# Igf2 (Insulin-like growth factor 2), Mus musculus [P09535]

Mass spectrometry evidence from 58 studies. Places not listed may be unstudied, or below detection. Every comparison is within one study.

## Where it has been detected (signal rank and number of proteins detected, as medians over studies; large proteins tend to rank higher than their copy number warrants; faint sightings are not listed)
• amniotic fluid: rank 49 of 530 (1 study)
• cerebrospinal fluid: rank 97 of 1100 (7 studies, 75 to 210)
• cardiac outflow tract: rank 500 of 6200 (1 study)
• splenic red pulp macrophages: rank 670 of 6400 (1 study)
• calvaria: rank 650 of 4600 (1 study)
• MIN6 cells: rank 780 of 5600 (2 studies, 400 to 1200)
• cultured microglia: rank 890 of 7000 (1 study)
• blood myeloid cells: rank 900 of 6000 (1 study)
• NCU10K cells: rank 930 of 3600 (1 study)
• Purkinje cells: rank 820 of 2600 (1 study)
• bone marrow-derived macrophages: rank 1800 of 6300 (3 studies, 1600 to 2300)
• pancreatic epithelial cells: rank 1700 of 5400 (1 study)
• skeletal muscle: rank 2000 of 7500 (2 studies, 820 to 3200)
• C2C12 myotubes: rank 1800 of 5300 (2 studies, 1200 to 2400)
• brain endothelial cells: rank 2100 of 7200 (1 study)
• cochlea: rank 950 of 1500 (1 study)
• primary myoblasts: rank 1800 of 5000 (2 studies, 1200 to 2400)
• peritoneal macrophages: rank 2500 of 6800 (1 study)
• immortalized bone marrow-derived macrophages: rank 1800 of 3200 (2 studies, 1600 to 2000)
• neural progenitor cells: rank 1600 of 2400 (1 study)
• BV-2 cells: rank 3000 of 8100 (1 study)
• lung fibroblasts: rank 2900 of 7100 (1 study)
• muscle stem cells: rank 2900 of 6900 (1 study)
• naive CD4+ T cells: rank 2100 of 3100 (1 study)
• forearm bone: rank 3100 of 6400 (1 study)
• circle of Willis: rank 2500 of 4000 (1 study)
• NIH-3T3 cells: rank 3000 of 5700 (1 study)
• back skin: rank 2400 of 3600 (1 study)
• pancreatic islets: rank 3100 of 5900 (1 study)
• head: rank 3400 of 5800 (1 study)
• posterior presomitic mesoderm: rank 4000 of 7400 (1 study)
• CD4+ T cells: rank 4000 of 7400 (2 studies, 3400 to 4600)
• pelvis: rank 3700 of 6100 (1 study)
• somites: rank 4100 of 7500 (1 study)
• anterior presomitic mesoderm: rank 4200 of 7500 (1 study)
• B cells: rank 4000 of 6000 (1 study)
• hippocampal neurons: rank 4800 of 8000 (1 study)

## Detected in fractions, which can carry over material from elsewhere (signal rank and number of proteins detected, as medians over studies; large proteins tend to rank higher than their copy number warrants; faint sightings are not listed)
• dermal fibroblasts, extracellular matrix: rank 42 of 250 (1 study)
• brain endothelial cells, culture medium: rank 300 of 2000 (1 study)
• MIN6 cells, extracellular vesicles: rank 230 of 1100 (1 study)

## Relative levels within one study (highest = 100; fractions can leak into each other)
• cultured microglia 100, BV-2 cells 10, microglia 1

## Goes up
• conditioned medium of lethally irradiated mouse 3T3-J2 fibroblast feeder cells | low-quality vs standard-quality feeder layer, medium at 16 h | 3.7x (n=3)
• primary B cells from mouse lymph nodes | MYCi361 vs untreated, both activated | 1.7x (n=3)
• B cells purified from lymph nodes of adult C57BL/6 mice | anti-CD40 (40 h) vs naive | 1.5x (n=3)
• conditioned serum-free medium of differentiated C2C12 myotubes | insulin (10 nM, 6 h) vs untreated | 2.1x (n=5)
• cochleae of male BALB/c mice vs cochleae of adult male BALB/c mice | neonatal vs normal-hearing adult | quantified only in Neonate (n=3)
• macrophages differentiated in culture from mouse Hoxb8 progenitors with M-CSF | LPS (100 ng/ml, 24 h) vs untrained | 1.8x (n=4)
• macrophages differentiated in culture from mouse Hoxb8 progenitors with M-CSF | poly(I:C) (10 µg/ml, 24 h) vs untrained | 1.7x (n=4)
• cultured primary mouse mast cells | IgE and IL-4 vs untreated | 1.9x (n=4)
• matrix vesicles isolated from extracellular matrix of MC3T3-E1 mouse osteoblast cultures | day 21 vs day 7 of osteogenic differentiation | 2.1x (n=3)
• culture supernatant of SILAC heavy-labelled mouse MIN6 insulinoma cells | obese-mouse adipocyte EVs (SEC) vs vehicle | 4.8x (n=4)
• conditioned medium from ex vivo cultured perigonadal adipose tissue of adult male C57BL/6J mice | overfeeding-induced obesity vs ad libitum obesity | 3.9x (n=5)
• primary myoblasts isolated from mouse gastrocnemius muscle and expanded in culture | ERK inhibitor (24 h) vs DMSO | 5.8x (n=3)

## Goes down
• amniotic fluid of mouse fetuses | day 17 vs day 15 | 6.1x (n=3)
• amniotic fluid of mouse fetuses | day 17 vs day 11 | 7.1x (n=3)
• conditioned medium of primary astrocytes cultured from newborn mice | Mmp2 knockout vs wild type | 1.7x (n=7)
• primary B cells from mouse lymph nodes, activated in culture | LPS + IL-4 stimulation vs naive | 3.2x (n=3)
• primary B cells from mouse lymph nodes | activated vs naive | 1.9x (n=3)
• CD19+ B cells sorted from lymph nodes of adult C57BL/6 mice | LPS and IL-4 (24 h) vs naive | 2.4x (n=3)
• B cells purified from lymph nodes of adult C57BL/6 mice | anti-CD40 + IL-4 (40 h) vs naive | 4.9x (n=3)
• B cells purified from lymph nodes of adult C57BL/6 mice | anti-IgM (40 h) vs naive | 5.1x (n=3)
• B cells purified from lymph nodes of adult C57BL/6 mice | anti-IgM + anti-CD40 (40 h) vs naive | 4.8x (n=3)
• B cells purified from lymph nodes of adult C57BL/6 mice | anti-IgM + anti-CD40 + IL-4 (40 h) vs naive | 7.9x (n=3)
• B cells purified from lymph nodes of adult C57BL/6 mice | anti-IgM + IL-4 (40 h) vs naive | 12x (n=3)
• primary CD4+ T cells from mice transduced with a Foxk1 vector vs primary CD4+ T cells from mice transduced with an empty vector | FOXK1 overexpression vs empty vector, both activated with CD3/CD28 for 48 h | 2.4x (n=4)
• primary CD4+ T cells from mice transduced with an empty vector | CD3/CD28 activation for 24 h vs non-stimulated, empty vector | 1.6x (n=4)
• primary CD4+ T cells from mice transduced with an empty vector | CD3/CD28 activation for 48 h vs non-stimulated, empty vector | 2.4x (n=4)
• kidney of C57BL/6J mice | 4 weeks vs 1 week of age | quantified only in 1 week (n=10)
• liver of C57BL/6J mice | 4 weeks vs 1 week of age | quantified only in 1 week (n=10)
• quiescent primary lung fibroblasts from mice, grown to confluence in culture | 32 °C vs 37 °C, both in 350 mOsm/l medium | 1.4x (n=2)
• cultured primary mouse mast cells | IgE and IL-33 vs untreated | 2.8x (n=4)
• cultured primary mouse mast cells | IgE, IL-4 and IL-33 vs untreated | 2.5x (n=4)
• mouse MIN6 pancreatic beta-cells | Tmed6 knockdown vs control | 1.5x (n=4)
• small extracellular vesicles secreted by mouse MIN6 beta cells | EVs from cytokine-treated cells vs EVs from untreated cells | quantified only in control EVs (n=3)
• sorted male germ cells from mouse testis | early pachytene vs zygotene spermatocytes | 4.8x (n=3)
• spleen of C57BL/6J mice | 4 weeks vs 1 week of age | quantified only in 1 week (n=10)

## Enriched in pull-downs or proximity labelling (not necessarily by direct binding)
• anti-HA pull-downs from immortalized mouse embryonic fibroblasts | LysoTag lysosome IP vs mock IP, wild-type VPS35 | quantified only in WT lysosome IP (n=6)

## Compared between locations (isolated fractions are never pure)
• Mus musculus | brain capillary fraction vs whole brain lysate | 8x higher (n=4)